E3 SUMO-protein ligase CBX4 (Cbx4) in Mus musculus

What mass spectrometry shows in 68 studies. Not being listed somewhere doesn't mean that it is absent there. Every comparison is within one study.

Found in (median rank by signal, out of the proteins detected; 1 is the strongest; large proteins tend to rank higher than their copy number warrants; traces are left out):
- γδT17 cells — #1500 of 6100 (1 study)
- tenocytes — #1600 of 6200 (1 study)
- muscle stem cells — #2000 of 6900 (1 study)
- lung tumor — #2200 of 5500 (1 study)
- E0771 cells — #2700 of 6000 (1 study)
- hepatoma cells — #3400 of 8600 (1 study)
- T cells — #3000 of 6800 (2 studies, 2900 to 3100)
- cortical neurons — #3100 of 7000 (2 studies, 2600 to 3600)
- lymph node T cells — #3300 of 7000 (1 study)
- blood progenitor cells — #3900 of 8300 (1 study)
- activated CD4+ T cells — #2900 of 4600 (2 studies, 2600 to 3200)
- induced regulatory T cells — #2600 of 3800 (1 study)
- Th2 cells — #3700 of 7200 (2 studies, 3600 to 3700)
- naive CD8+ T cells — #2900 of 4300 (1 study)
- ML-1 cells — #3900 of 7100 (1 study)
- cortical neurons (Mus musculus with West Nile virus) — #3200 of 4800 (1 study)
- cancer-associated fibroblasts — #3400 of 5500 (1 study)
- CD8+ T cells — #4000 of 6800 (9 studies, middle half 3100 to 4400)
- spinal cord neural stem cells — #3500 of 5400 (1 study)
- microglia — #4100 of 7000 (1 study)
- CD4+ T cells — #4200 of 7200 (4 studies, 2800 to 4900)
- cerebellum — #3900 of 6000 (1 study)
- activated B cells — #4500 of 7800 (2 studies, 4300 to 4700)
- Hepa 1-6 cells — #4600 of 7800 (1 study)
- NIH-3T3 cells — #4300 of 6800 (1 study)
- bone marrow-derived macrophages — #4100 of 6100 (1 study)
- embryonic fibroblasts — #4400 of 6800 (5 studies, 1400 to 5300)
- large intestine — #4600 of 7300 (1 study)
- MutuDC cells — #4300 of 6400 (1 study)
- hippocampus — #5000 of 8400 (1 study)
- thymus — #4800 of 7900 (2 studies, 4200 to 5400)
- spinal cord stem cell cultures — #4800 of 7700 (1 study)
- mast cells — #4500 of 6600 (1 study)
- C2C12 cells — #5000 of 7200 (1 study)
- striatum — #5900 of 8800 (1 study)
- brain — #6100 of 9400 (3 studies, 5300 to 6900)
- liver — #6800 of 11000 (1 study)
- kidney — #7200 of 11000 (1 study)

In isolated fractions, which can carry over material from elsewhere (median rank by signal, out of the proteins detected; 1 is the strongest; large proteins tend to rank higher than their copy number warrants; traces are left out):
- C2C12 cells, nucleus — #1700 of 5800 (1 study)

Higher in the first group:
- LPS + IL-4 stimulation vs naive — primary B cells from mouse lymph nodes, activated in culture — 4.5x (n=3)
- MYCi361 vs untreated, both activated — primary B cells from mouse lymph nodes — 1.9x (n=3)
- activated vs naive — primary B cells from mouse lymph nodes — 2.9x (n=3)
- LPS and IL-4 (24 h) vs naive — CD19+ B cells sorted from lymph nodes of adult C57BL/6 mice — 2.6x (n=3)
- anti-CD40 (40 h) vs naive — B cells purified from lymph nodes of adult C57BL/6 mice — 3.4x (n=3)
- anti-CD40 + IL-4 (40 h) vs naive — B cells purified from lymph nodes of adult C57BL/6 mice — 3.5x (n=3)
- anti-IgM (40 h) vs naive — B cells purified from lymph nodes of adult C57BL/6 mice — 7.1x (n=3)
- anti-IgM + anti-CD40 (40 h) vs naive — B cells purified from lymph nodes of adult C57BL/6 mice — 6.3x (n=3); this study has 2 more such comparisons
- Usp30 knockout vs wild type, both restimulated with anti-CD3 for 4.5 h plus cycloheximide — in vitro activated cytotoxic T lymphocytes from mouse, maintained in IL-2 — 1.7x (n=4)
- Elp3 knockout vs control, both with 50 nM rapamycin — mouse EPP2 pancreatic cancer cells with doxycycline-induced Cas9 — 1.8x (n=5)
- poly(I:C) (10 µg/ml, 24 h) vs untrained — macrophages differentiated in culture from mouse Hoxb8 progenitors with M-CSF — 1.9x (n=4)
- low arginine vs normal arginine medium, both with DMSO — mouse MBEC4 brain microvascular endothelial cells — 1.5x (n=3)
- low arginine vs normal arginine medium, both with GCN2iB — mouse MBEC4 brain microvascular endothelial cells — 1.7x (n=3)

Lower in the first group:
- Compound 27 Elovl1 inhibitor (5 days) vs vehicle — cytoplasmic fraction of bone marrow cells from INR leukemic mice co-cultured with bone marrow endothelial cells — 2.2x (n=3)
- Compound 27 Elovl1 inhibitor (7 days) vs vehicle — membrane fraction of bone marrow cells from INR leukemic mice co-cultured with bone marrow endothelial cells — 2.2x (n=3)
- high-fat diet vs normal chow diet — interscapular brown adipose tissue of mice — 1.3x (n=4)
- CD3/CD28 activation for 24 h vs non-stimulated, empty vector — primary CD4+ T cells from mice transduced with an empty vector — 1.5x (n=4)
- day 3 vs day 0 of reprogramming, CYLD-deficient — mouse embryonic fibroblasts and early iPSC colonies during reprogramming with Yamanaka factors — 1.7x (n=3)
- IL-4 vs untreated — cultured primary mouse mast cells — 1.6x (n=4)
- IgE and IL-4 vs untreated — cultured primary mouse mast cells — 2.1x (n=4)
- IgE and IL-33 vs untreated — cultured primary mouse mast cells — 1.6x (n=4)
- IL-4 and IL-33 vs untreated — cultured primary mouse mast cells — 2.2x (n=4)
- IgE, IL-4 and IL-33 vs untreated — cultured primary mouse mast cells — 3x (n=4)
- osmotic stress (sucrose 450 mosm/L, 24 h) vs control medium, both mock transfected — mouse embryonic fibroblast (MEF) cells — 2.2x (n=5)

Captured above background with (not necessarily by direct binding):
- HA-IKZF1 wild-type pull-down vs control cells pull-down — anti-HA pull-downs from mouse B3 pre-B cells — 30x (n=3)
- Biotin-pd7SK pull-down vs scrambled Biotin-scr control — streptavidin pull-downs with biotinylated RNA oligonucleotides from lysate of mouse NSC-34 cells — 8.2x (n=3)

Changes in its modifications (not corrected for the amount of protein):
- S182 phosphorylation (O55187): BCNU and auranofin (2 h) vs untreated, both stimulated with insulin — 3T3-L1 adipocytes differentiated in culture from fibroblasts — 2.1x higher (n=4)
- S182 phosphorylation (O55187): chronic insulin vs untreated, both insulin-stimulated — mouse 3T3-L1 adipocytes differentiated in culture — 1.9x lower (n=4)
- S182 phosphorylation (O55187): TNF vs untreated, both insulin-stimulated — mouse 3T3-L1 adipocytes differentiated in culture — 2x lower (n=4)
- S182 phosphorylation (O55187): ruxolitinib and EPO vs EPO alone, wild-type JAK2 — mouse Ba/F3 pro-B cells expressing JAK2 — quantified only in WT RUX+EPO (n=4)
- S291 phosphorylation (O55187): Ybx1 shRNA knockdown vs non-targeting shRNA — mouse Ba/F3 pro-B cells expressing JAK2 V617F — quantified only in shNT control (n=4)
- T412 phosphorylation (O55187): 32 °C vs 37 °C, both in 350 mOsm/l medium — quiescent primary lung fibroblasts from mice, grown to confluence in culture — 2.6x lower (n=2)